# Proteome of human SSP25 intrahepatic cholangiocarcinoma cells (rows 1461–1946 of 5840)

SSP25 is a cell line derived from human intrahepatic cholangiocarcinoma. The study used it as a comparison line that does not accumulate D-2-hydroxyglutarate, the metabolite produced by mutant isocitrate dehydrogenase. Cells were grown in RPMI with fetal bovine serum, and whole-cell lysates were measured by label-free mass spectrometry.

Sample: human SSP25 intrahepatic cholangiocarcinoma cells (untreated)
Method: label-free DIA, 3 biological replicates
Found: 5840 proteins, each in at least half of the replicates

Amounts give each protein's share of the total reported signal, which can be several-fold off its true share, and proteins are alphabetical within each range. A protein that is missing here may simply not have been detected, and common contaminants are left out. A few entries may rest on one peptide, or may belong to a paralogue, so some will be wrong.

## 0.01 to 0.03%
FGGY_N domain-containing protein (A0A0B4J2A0)
Eukaryotic translation initiation factor 6 (A0A0U1RQV5)
AP2-associated protein kinase 1 (AAK1)
ATP-binding cassette sub-family F member 3 (ABCF3)
3-ketoacyl-CoA thiolase, peroxisomal (ACAA1)
Very long-chain specific acyl-CoA dehydrogenase, mitochondrial (ACADVL)
Cytoplasmic aconitate hydratase (ACO1)
Alpha-centractin (ACTR1A)
Disintegrin and metalloproteinase domain-containing protein 10 (ADAM10)
Adenosine kinase (ADK)
ADP-ribosylhydrolase ARH3 (ADPRS)
Proteasomal ubiquitin receptor ADRM1 (ADRM1)
Afadin (AFDN)
Protein ELYS (AHCTF1)
Aldehyde dehydrogenase family 16 member A1 (ALDH16A1)
Aldehyde dehydrogenase family 3 member A2 (ALDH3A2)
Anaphase-promoting complex subunit 7 (ANAPC7)
Rabankyrin-5 (ANKFY1)
Acidic leucine-rich nuclear phosphoprotein 32 family member A (ANP32A)
Annexin A8 (ANXA8)
AP-2 complex subunit mu (AP2M1)
AP-3 complex subunit beta-1 (AP3B1)
Amyloid-beta precursor protein (APP)
Set1/Ash2 histone methyltransferase complex subunit ASH2 (ASH2L)
Ubiquitin-like-conjugating enzyme ATG3 (ATG3)
Copper transport protein ATOX1 (ATOX1)
Sodium/potassium-transporting ATPase subunit beta-3 (ATP1B3)
V-type proton ATPase subunit C 1 (ATP6V1C1)
Ataxin-10 (ATXN10)
B-cell CLL/lymphoma 7 protein family member B (BCL7B)
D-beta-hydroxybutyrate dehydrogenase, mitochondrial (BDH1)
Biliverdin reductase A (BLVRA)
Flavin reductase (NADPH) (BLVRB)
Bromodomain-containing protein 2 (BRD2)
Protein BRICK1 (BRK1)
Caldesmon (CALD1)
Soluble calcium-activated nucleotidase 1 (CANT1)
Adenylyl cyclase-associated protein 2 (CAP2)
Histone-arginine methyltransferase CARM1 (CARM1)
CD320 antigen (CD320)
CD70 antigen (CD70)
CCAAT/enhancer-binding protein beta (CEBPB)
Coiled-coil-helix-coiled-coil-helix domain-containing protein 2 (CHCHD2)
Calcium homeostasis endoplasmic reticulum protein (CHERP)
N-acylneuraminate cytidylyltransferase (CMAS)
Oxygen-dependent coproporphyrinogen-III oxidase, mitochondrial (CPOX)
Catenin alpha-1 (CTNNA1)
Cytochrome b5 type B (CYB5B)
NADH-cytochrome b5 reductase 3 (CYB5R3)
Cytochrome c (CYCS)
Drebrin-like protein (DBNL)
Protein DDI1 homolog 2 (DDI2)
ATP-dependent RNA helicase DDX54 (DDX54)
DENN domain-containing protein 4C (DENND4C)
Dihydrofolate reductase (DHFR)
ATP-dependent RNA helicase DHX30 (DHX30)
Protein diaphanous homolog 1 (DIAPH1)
H/ACA ribonucleoprotein complex subunit DKC1 (DKC1)
Disks large homolog 1 (DLG1)
DnaJ homolog subfamily C member 13 (DNAJC13)
Mitochondrial import inner membrane translocase subunit TIM14 (DNAJC19)
DnaJ homolog subfamily C member 9 (DNAJC9)
Dolichol-phosphate mannosyltransferase subunit 1 (DPM1)
Dipeptidyl peptidase 3 (DPP3)
Dual specificity protein phosphatase 12 (DUSP12)
Dynein light chain 1, cytoplasmic (DYNLL1)
Enoyl-CoA delta isomerase 1, mitochondrial (ECI1)
Translation initiation factor eIF2B subunit gamma (EIF2B3)
Eukaryotic translation initiation factor 2 subunit 1 (EIF2S1)
Eukaryotic translation initiation factor 4B (EIF4B)
Eukaryotic translation initiation factor 4 gamma 2 (EIF4G2)
ELAV-like protein 1 (ELAVL1)
ER membrane protein complex subunit 9 (EMC9)
Endoplasmic reticulum aminopeptidase 1 (ERAP1)
Endoplasmic reticulum-Golgi intermediate compartment protein 1 (ERGIC1)
ERO1-like protein alpha (ERO1A)
Exosome complex component RRP41 (EXOSC4)
Oxaloacetate tautomerase FAHD2A, mitochondrial (FAHD2A)
Myelin-associated neurite-outgrowth inhibitor (FAM168B)
Farnesyl pyrophosphate synthase (FDPS)
FH1/FH2 domain-containing protein 1 (FHOD1)
Peptidyl-prolyl cis-trans isomerase FKBP7 (FKBP7)
Protein FMC1 homolog (FMC1)
Formin-like protein 1 (FMNL1)
Fos-related antigen 2 (FOSL2)
RNA-binding protein FXR2 (FXR2)
Polypeptide N-acetylgalactosaminyltransferase 2 (GALNT2)
Glutamine amidotransferase-like class 1 domain-containing protein 1 (GATD1)
Golgi-associated plant pathogenesis-related protein 1 (GLIPR2)
EKC/KEOPS complex subunit GON7 (GON7)
Golgi-associated PDZ and coiled-coil motif-containing protein (GOPC)
GPI-anchor transamidase component GPAA1 (GPAA1)
Growth factor receptor-bound protein 2 (GRB2)
G-rich sequence factor 1 (GRSF1)
Gasdermin-D (GSDMD)
Glycogenin-1 (GYG1)
Very-long-chain (3R)-3-hydroxyacyl-CoA dehydratase 3 (HACD3)
Adenosine 5'-monophosphoramidase HINT2 (HINT2)
Putative heat shock protein HSP 90-beta 2 (HSP90AB2P)
Heat shock 70 kDa protein 14 (HSPA14)
U3 small nucleolar ribonucleoprotein protein IMP3 (IMP3)
Inositol monophosphatase 1 (IMPA1)
Integrin alpha-V (ITGAV)
Tyrosine-protein kinase JAK1 (JAK1)
Kinesin-like protein KIF23 (KIF23)
Kinectin (KTN1)
Endoribonuclease LACTB2 (LACTB2)
LEM domain-containing protein 2 (LEMD2)
DNA ligase 1 (LIG1)
Large subunit GTPase 1 homolog (LSG1)
Tyrosine-protein kinase Lyn (LYN)
Mitogen-activated protein kinase kinase kinase kinase 4 (MAP4K4)
Mitogen-activated protein kinase 1 (MAPK1)
Mitochondrial antiviral-signaling protein (MAVS)
Muscleblind-like protein 2 (MBNL2)
tRNA (guanine-N(7)-)-methyltransferase (METTL1)
Mannose-6-phosphate isomerase (MPI)
Double-strand break repair protein MRE11 (MRE11)
Large ribosomal subunit protein uL18m (MRPL18)
Large ribosomal subunit protein bL20m (MRPL20)
Large ribosomal subunit protein uL23m (MRPL23)
Large ribosomal subunit protein mL45 (MRPL45)
Small ribosomal subunit protein uS11m (MRPS11)
Small ribosomal subunit protein uS15m (MRPS15)
Small ribosomal subunit protein mS27 (MRPS27)
Myotrophin (MTPN)
Multivesicular body subunit 12A (MVB12A)
MYG1 exonuclease (MYG1)
Nuclear autoantigenic sperm protein (NASP)
Nibrin (NBN)
Condensin complex subunit 3 (NCAPG)
NADH dehydrogenase [ubiquinone] 1 alpha subcomplex assembly factor 3 (NDUFAF3)
NADH dehydrogenase [ubiquinone] 1 beta subcomplex subunit 6 (NDUFB6)
NADH-ubiquinone oxidoreductase 75 kDa subunit, mitochondrial (NDUFS1)
NADH dehydrogenase [ubiquinone] iron-sulfur protein 2, mitochondrial (NDUFS2)
NADH dehydrogenase [ubiquinone] iron-sulfur protein 6, mitochondrial (NDUFS6)
NF-kappa-B inhibitor epsilon (NFKBIE)
NHL repeat-containing protein 2 (NHLRC2)
Protein Niban 1 (NIBAN1)
60S ribosomal export protein NMD3 (NMD3)
BOS complex subunit NOMO1 (NOMO1)
Neurogenic locus notch homolog protein 2 (NOTCH2)
Nuclear receptor subfamily 0 group B member 1 (NR0B1)
Ribosome biogenesis protein NSA2 homolog (NSA2)
NudC domain-containing protein 1 (NUDCD1)
Protein numb homolog (NUMB)
Numb-like protein (NUMBL)
Nuclear pore complex protein Nup153 (NUP153)
Nucleoporin NUP35 (NUP35)
Nucleoporin Nup43 (NUP43)
OCIA domain-containing protein 2 (OCIAD2)
Protein O-GlcNAcase (OGA)
Oligosaccharyltransferase complex subunit OSTC (OSTC)
Esterase OVCA2 (OVCA2)
Platelet-activating factor acetylhydrolase IB subunit alpha1 (PAFAH1B3)
PALM2-AKAP2 fusion protein (PALM2AKAP2)
Protein PALS2 (PALS2)
[Pyruvate dehydrogenase [acetyl-transferring]]-phosphatase 1, mitochondrial (PDP1)
Peroxisomal membrane protein PEX14 (PEX14)
PHD finger-like domain-containing protein 5A (PHF5A)
Phosphatidylinositol 4-kinase type 2-alpha (PI4K2A)
GPI-anchor transamidase (PIGK)
Serine/threonine-protein kinase N1 (PKN1)
5'-3' exonuclease PLD3 (PLD3)
Mitochondrial-processing peptidase subunit beta (PMPCB)
DNA-directed RNA polymerase I subunit RPA1 (POLR1A)
Ribonucleases P/MRP protein subunit POP1 (POP1)
Peptidyl-prolyl cis-trans isomerase D (PPID)
Protein phosphatase 1 regulatory subunit 14B (PPP1R14B)
Serine/threonine-protein phosphatase 2A 56 kDa regulatory subunit delta isoform (PPP2R5D)
Serine/threonine-protein phosphatase 4 regulatory subunit 1 (PPP4R1)
Lysosomal Pro-X carboxypeptidase (PRCP)
Pre-mRNA-splicing factor 38A (PRPF38A)
Proteasome subunit beta type-4 (PSMB4)
Proteasome subunit beta type-5 (PSMB5)
26S proteasome non-ATPase regulatory subunit 7 (PSMD7)
Proteasome assembly chaperone 2 (PSMG2)
Ras-related protein Rab-5A (RAB5A)
Ras-related C3 botulinum toxin substrate 2 (RAC2)
DNA repair protein RAD50 (RAD50)
Ran-binding protein 9 (RANBP9)
RNA binding protein fox-1 homolog 2 (RBFOX2)
RNA-binding protein 12 (RBM12)
Pre-mRNA-splicing factor RBM22 (RBM22)
RNA-binding protein 8A (RBM8A)
Transcription factor p65 (RELA)
Replication factor C subunit 2 (RFC2)
Mitochondrial Rho GTPase 2 (RHOT2)
Regulator of microtubule dynamics protein 3 (RMDN3)
RNA-binding protein RO60 (RO60)
Reticulon-3 (RTN3)
Protein S100-A10 (S100A10)
Spliceosome associated factor 3, U4/U6 recycling protein (SART3)
Secretory carrier-associated membrane protein 3 (SCAMP3)
Uteroglobin (SCGB1A1)
Secernin-1 (SCRN1)
Protein SEC13 homolog (SEC13)
Septin-10 (SEPTIN10)
Plasminogen activator inhibitor 2 (SERPINB2)
Serpin B8 (SERPINB8)
Sphingosine-1-phosphate lyase 1 (SGPL1)
Endophilin-A2 (SH3GL1)
Serine hydroxymethyltransferase, cytosolic (SHMT1)
Mitochondrial glutamate carrier 1 (SLC25A22)
Zinc transporter 7 (SLC30A7)
Cystine/glutamate transporter (SLC7A11)
Ribosome biogenesis protein SLX9 homolog (SLX9)
SWI/SNF-related matrix-associated actin-dependent regulator of chromatin subfamily A member 4 (SMARCA4)
Protein SON (SON)
Protein spinster homolog 1 (SPNS1)
Serine palmitoyltransferase 1 (SPTLC1)
Sorcin (SRI)
Translocon-associated protein subunit gamma (SSR3)
Striatin (STRN)
Syntaxin-12 (STX12)
Succinate--CoA ligase [ADP-forming] subunit beta, mitochondrial (SUCLA2)
Surfeit locus protein 4 (SURF4)
Synaptophysin-like protein 1 (SYPL1)
Tubulin-specific chaperone D (TBCD)
Transducin beta-like protein 2 (TBL2)
Very-long-chain enoyl-CoA reductase (TECR)
THO complex subunit 1 (THOC1)
Thy-1 membrane glycoprotein (THY1)
Mitochondrial import inner membrane translocase subunit Tim23 (TIMM23)
Transmembrane emp24 domain-containing protein 4 (TMED4)
Transmembrane emp24 domain-containing protein 9 (TMED9)
Transmembrane protein 201 (TMEM201)
Thioredoxin-related transmembrane protein 2 (TMX2)
TOM1-like protein 2 (TOM1L2)
Mitochondrial import receptor subunit TOM40 homolog (TOMM40)
Tripeptidyl-peptidase 2 (TPP2)
E3 ubiquitin/ISG15 ligase TRIM25 (TRIM25)
Tetratricopeptide repeat protein 1 (TTC1)
Tetratricopeptide repeat protein 4 (TTC4)
Elongation factor Tu, mitochondrial (TUFM)
Ubiquitin-conjugating enzyme E2 N (UBE2N)
(E3-independent) E2 ubiquitin-conjugating enzyme (UBE2O)
Ubiquitin-fold modifier 1 (UFM1)
E3 ubiquitin-protein ligase UHRF1 (UHRF1)
Protein unc-13 homolog D (UNC13D)
Cytochrome b-c1 complex subunit 7 (UQCRB)
Ubiquitin carboxyl-terminal hydrolase 8 (USP8)
Ubiquitin carboxyl-terminal hydrolase 9X (USP9X)
Vesicle-associated membrane protein 2 (VAMP2)
Intermembrane lipid transfer protein VPS13C (VPS13C)
Ribosome biogenesis protein WDR12 (WDR12)
WD repeat domain phosphoinositide-interacting protein 3 (WDR45B)
WD repeat-containing protein 5 (WDR5)
WD repeat-containing protein 75 (WDR75)
Y-box-binding protein 1 (YBX1)
Zinc finger CCCH domain-containing protein 15 (ZC3H15)
Zinc finger protein 638 (ZNF638)

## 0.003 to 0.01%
L-aminoadipate-semialdehyde dehydrogenase-phosphopantetheinyl transferase (AASDHPPT)
ATP-binding cassette sub-family D member 1 (ABCD1)
Activator of basal transcription 1 (ABT1)
Ankyrin repeat- and BTB/POZ domain-containing protein 3 (ABTB3)
Arf-GAP with coiled-coil, ANK repeat and PH domain-containing protein 2 (ACAP2)
Lysophosphatidic acid phosphatase type 6 (ACP6)
Adipose-secreted signaling protein (ADISSP)
Activity-dependent neuroprotector homeobox protein (ADNP)
Protein argonaute-2 (AGO2)
A-kinase anchor protein 12 (AKAP12)
Proline-rich AKT1 substrate 1 (AKT1S1)
Alpha-1,3/1,6-mannosyltransferase ALG2 (ALG2)
Aminopeptidase N (ANPEP)
AP-1 complex subunit beta-1 (AP1B1)
DCC-interacting protein 13-alpha (APPL1)
RNA helicase aquarius (AQR)
Arf-GAP with Rho-GAP domain, ANK repeat and PH domain-containing protein 1 (ARAP1)
Rho guanine nucleotide exchange factor 7 (ARHGEF7)
ADP-ribosylation factor-like protein 2 (ARL2)
Polyamine-transporting ATPase 13A3 (ATP13A3)
Plasma membrane calcium-transporting ATPase 4 (ATP2B4)
ATP5MF-PTCD1 readthrough (ATP5MF-PTCD1)
V-type proton ATPase 116 kDa subunit a 1 (ATP6V0A1)
Late secretory pathway protein AVL9 homolog (AVL9)
Tyrosine-protein kinase receptor UFO (AXL)
BAG family molecular chaperone regulator 3 (BAG3)
BH3-interacting domain death agonist (BID)
Cysteine--tRNA ligase, cytoplasmic (CARS1)
Caspase-8 (CASP8)
Caveolin-1 (CAV1)
PAT complex subunit CCDC47 (CCDC47)
G2/mitotic-specific cyclin-B1 (CCNB1)
Chitinase domain-containing protein 1 (CHID1)
Cysteine and histidine-rich domain-containing protein 1 (CHORDC1)
Probable cytosolic iron-sulfur protein assembly protein CIAO1 (CIAO1)
CDGSH iron-sulfur domain-containing protein 1 (CISD1)
Clathrin light chain B (CLTB)
CCHC-type zinc finger nucleic acid binding protein (CNBP)
Collagen alpha-1(VI) chain (COL6A1)
Coatomer subunit gamma-2 (COPG2)
COP9 signalosome complex subunit 4 (COPS4)
Coactosin-like protein (COTL1)
Cytochrome c oxidase assembly protein COX20, mitochondrial (COX20)
Cytochrome c oxidase subunit 4 isoform 1, mitochondrial (COX4I1)
Carnitine O-palmitoyltransferase 1, liver isoform (CPT1A)
Carnitine O-acetyltransferase (CRAT)
Cystatin-B (CSTB)
Cleavage stimulation factor subunit 3 (CSTF3)
Cullin-3 (CUL3)
DAZ-associated protein 1 (DAZAP1)
Drebrin (DBN1)
Dynactin subunit 2 (DCTN2)
Putative hydrolase DDAH2 (DDAH2)
DDRGK domain-containing protein 1 (DDRGK1)
ATP-dependent RNA helicase DDX19A (DDX19A)
ATP-dependent RNA helicase DHX8 (DHX8)
Disks large-associated protein 5 (DLGAP5)
DnaJ homolog subfamily A member 2 (DNAJA2)
Dr1-associated corepressor (DRAP1)
Dual specificity protein phosphatase 3 (DUSP3)
Probable rRNA-processing protein EBP2 (EBNA1BP2)
Enhancer of mRNA-decapping protein 3 (EDC3)
Etoposide-induced protein 2.4 homolog (EI24)
Translation initiation factor eIF2B subunit delta (EIF2B4)
Elongator complex protein 4 (ELP4)
ER membrane protein complex subunit 6 (EMC6)
Electron transfer flavoprotein subunit beta (ETFB)
Exosome complex component RRP46 (EXOSC5)
F-box only protein 30 (FBXO30)
Forkhead-associated domain-containing protein 1 (FHAD1)
Formin-like protein 2 (FMNL2)
Glutaryl-CoA dehydrogenase, mitochondrial (GCDH)
Gamma-glutamylcyclotransferase (GGCT)
Gamma-glutamyl hydrolase (GGH)
DNA replication complex GINS protein PSF3 (GINS3)
Mannose-1-phosphate guanylyltransferase catalytic subunit beta (GMPPB)
Golgin subfamily B member 1 (GOLGB1)
Golgi SNAP receptor complex member 2 (GOSR2)
Glutathione peroxidase 1 (GPX1)
Progranulin (GRN)
Gasdermin-E (GSDME)
General transcription factor IIF subunit 2 (GTF2F2)
Toll-like receptor 9 (H0Y858)
HAUS augmin-like complex subunit 8 (HAUS8)
HEAT repeat-containing protein 3 (HEATR3)
3-hydroxyisobutyrate dehydrogenase, mitochondrial (HIBADH)
Heparan sulfate 2-O-sulfotransferase 1 (HS2ST1)
Serine protease HTRA2, mitochondrial (HTRA2)
Isoamyl acetate-hydrolyzing esterase 1 homolog (IAH1)
Isopentenyl-diphosphate Delta-isomerase 1 (IDI1)
Inosine-5'-monophosphate dehydrogenase 1 (IMPDH1)
Integrator complex subunit 13 (INTS13)
T-cell immunomodulatory protein (ITFG1)
Inositol 1,4,5-trisphosphate-gated calcium channel ITPR3 (ITPR3)
BTB/POZ domain-containing protein KCTD5 (KCTD5)
Kinesin-like protein KIF11 (KIF11)
Kinesin-like protein KIF24 (KIF24)
Kinesin-like protein KIF2C (KIF2C)
Chromosome-associated kinesin KIF4A (KIF4A)
Kinesin light chain 1 (KLC1)
Importin subunit alpha-5 (KPNA1)
Galectin-3 (LGALS3)
DNA ligase 3 (LIG3)
Endoplasmic reticulum junction formation protein lunapark (LNPK)
Lysophosphatidylcholine acyltransferase 1 (LPCAT1)
Leucine-rich repeat-containing protein 57 (LRRC57)
Cation-dependent mannose-6-phosphate receptor (M6PR)
MAP7 domain-containing protein 1 (MAP7D1)
Mediator of DNA damage checkpoint protein 1 (MDC1)
[F-actin]-monooxygenase MICAL2 (MICAL2)
Corrinoid adenosyltransferase MMAB (MMAB)
Helicase MOV-10 (MOV10)
Large ribosomal subunit protein uL15m (MRPL15)
Large ribosomal subunit protein uL22m (MRPL22)
Small ribosomal subunit protein bS1m (MRPS28)
Methionine-R-sulfoxide reductase B2, mitochondrial (MSRB2)
S-methyl-5'-thioadenosine phosphorylase (MTAP)
Myb-binding protein 1A (MYBBP1A)
Myosin regulatory light polypeptide 9 (MYL9)
Unconventional myosin-XVIIIa (MYO18A)
Nuclear cap-binding protein subunit 3 (NCBP3)
NADH dehydrogenase [ubiquinone] 1 alpha subcomplex subunit 9, mitochondrial (NDUFA9)
NADH dehydrogenase [ubiquinone] 1 alpha subcomplex assembly factor 4 (NDUFAF4)
NADH dehydrogenase [ubiquinone] 1 beta subcomplex subunit 9 (NDUFB9)
NADH dehydrogenase [ubiquinone] iron-sulfur protein 3, mitochondrial (NDUFS3)
Negative elongation factor A (NELFA)
Nuclear transcription factor Y subunit gamma (NFYC)
Neuroguidin (NGDN)
H/ACA ribonucleoprotein complex subunit 2 (NHP2)
Notchless protein homolog 1 (NLE1)
Nucleolar protein 3 (NOL3)
NPC intracellular cholesterol transporter 1 (NPC1)
Neuroplastin (NPTN)
NSFL1 cofactor p47 (NSFL1C)
Cytosolic Fe-S cluster assembly factor NUBP2 (NUBP2)
FMR1-interacting protein NUFIP2 (NUFIP2)
Nucleoporin Nup37 (NUP37)
Ornithine aminotransferase, mitochondrial (OAT)
Osteoclast-stimulating factor 1 (OSTF1)
Ubiquitin thioesterase OTUB1 (OTUB1)
p21-activated protein kinase-interacting protein 1 (PAK1IP1)
Lymphokine-activated killer T-cell-originated protein kinase (PBK)
Phosphoenolpyruvate carboxykinase [GTP], mitochondrial (PCK2)
Protein disulfide-isomerase A5 (PDIA5)
Sister chromatid cohesion protein PDS5 homolog A (PDS5A)
Pyridoxal-dependent decarboxylase domain-containing protein 1 (PDXDC1)
Pyridoxal kinase (PDXK)
PHD finger protein 23 (PHF23)
GPI-anchor transamidase component PIGS (PIGS)
Peptidyl-prolyl cis-trans isomerase NIMA-interacting 1 (PIN1)
Phosphatidylinositol 5-phosphate 4-kinase type-2 alpha (PIP4K2A)
1-phosphatidylinositol 4,5-bisphosphate phosphodiesterase beta-4 (PLCB4)
Plasminogen receptor (KT) (PLGRKT)
Proteolipid protein 2 (PLP2)
DNA polymerase epsilon subunit 3 (POLE3)
NADPH--cytochrome P450 reductase (POR)
Amidophosphoribosyltransferase (PPAT)
Peptidyl-prolyl cis-trans isomerase G (PPIG)
Peptidyl-prolyl cis-trans isomerase H (PPIH)
Serine/threonine-protein phosphatase 4 regulatory subunit 2 (PPP4R2)
Palmitoyl-protein thioesterase 1 (PPT1)
Polyglutamine-binding protein 1 (PQBP1)
Guanine nucleotide-exchange factor SEC12 (PREB)
5'-AMP-activated protein kinase catalytic subunit alpha-1 (PRKAA1)
cAMP-dependent protein kinase catalytic subunit beta (PRKACB)
Protein arginine N-methyltransferase 5 (PRMT5)
Proteasome subunit beta type-10 (PSMB10)
Proteasome activator complex subunit 1 (PSME1)
Proteasome assembly chaperone 3 (PSMG3)
Phosphatidylinositol 3,4,5-trisphosphate 3-phosphatase and dual-specificity protein phosphatase PTEN (PTEN)
Tyrosine-protein phosphatase non-receptor type 14 (PTPN14)
Receptor-type tyrosine-protein phosphatase kappa (PTPRK)
Pyrroline-5-carboxylate reductase 3 (PYCR3)
Prenylated Rab acceptor protein 1 (RABAC1)
Ras and Rab interactor 1 (RIN1)
mRNA-capping enzyme (RNGTT)
RNA-binding region-containing protein 3 (RNPC3)
Replication protein A 32 kDa subunit (RPA2)
Ribosome biogenesis regulatory protein homolog (RRS1)
Protein transport protein Sec16A (SEC16A)
Vesicle-trafficking protein SEC22a (SEC22A)
Protein transport protein Sec24A (SEC24A)
SHC SH2 domain-binding protein 1 (SHCBP1)
Electrogenic aspartate/glutamate antiporter SLC25A12, mitochondrial (SLC25A12)
STE20-like serine/threonine-protein kinase (SLK)
SWI/SNF-related matrix-associated actin-dependent regulator of chromatin subfamily A member 2 (SMARCA2)
Spermine synthase (SMS)
Synaptosomal-associated protein 29 (SNAP29)
U5 small nuclear ribonucleoprotein 200 kDa helicase (SNRNP200)
Small nuclear ribonucleoprotein F (SNRPF)
Superoxide dismutase [Cu-Zn] (SOD1)
Protein Spindly (SPDL1)
Signal peptide peptidase-like 2A (SPPL2A)
Signal recognition particle subunit SRP54 (SRP54)
Signal recognition particle subunit SRP72 (SRP72)
Protein SSXT (SS18)
Signal transducing adapter molecule 1 (STAM)
Signal transducer and activator of transcription 6 (STAT6)
Activated RNA polymerase II transcriptional coactivator p15 (SUB1)
Succinate--CoA ligase [GDP-forming] subunit beta, mitochondrial (SUCLG2)
SUN domain-containing protein 2 (SUN2)
Surfeit locus protein 6 (SURF6)
Switch-associated protein 70 (SWAP70)
Antigen peptide transporter 1 (TAP1)
TBC1 domain family member 13 (TBC1D13)
Mitochondrial import inner membrane translocase subunit Tim10 (TIMM10)
Metalloproteinase inhibitor 2 (TIMP2)
Tropomodulin-1 (TMOD1)
DNA topoisomerase 3-alpha (TOP3A)
TOX high mobility group box family member 4 (TOX4)
Trophoblast glycoprotein (TPBG)
Trafficking protein particle complex subunit 3 (TRAPPC3)
E3 ubiquitin-protein ligase TRIM56 (TRIM56)
Triple functional domain protein (TRIO)
Pre-rRNA-processing protein TSR2 homolog (TSR2)
Thiosulfate sulfurtransferase (TST)
Thioredoxin domain-containing protein 12 (TXNDC12)
SUMO-conjugating enzyme UBC9 (UBE2I)
Ubiquitin-conjugating enzyme E2 T (UBE2T)
E3 ubiquitin-protein ligase UBR5 (UBR5)
Ubiquitin carboxyl-terminal hydrolase 10 (USP10)
Ubiquitin carboxyl-terminal hydrolase 19 (USP19)
U3 small nucleolar RNA-associated protein 4 homolog (UTP4)
Vesicle-associated membrane protein 3 (VAMP3)
Putative WAS protein family homolog 3 (WASH3P/WASH2P)
WASH complex subunit 5 (WASHC5)
Serine/threonine-protein kinase WNK1 (WNK1)
Telomerase Cajal body protein 1 (WRAP53)
Transcriptional coactivator YAP1 (YAP1)
Y-box-binding protein 3 (YBX3)
Protein YIPF4 (YIPF4)
Zinc finger CCCH domain-containing protein 11A (ZC3H11A)
Cytoplasmic 60S subunit biogenesis factor ZNF622 (ZNF622)
Zinc finger Ran-binding domain-containing protein 2 (ZRANB2)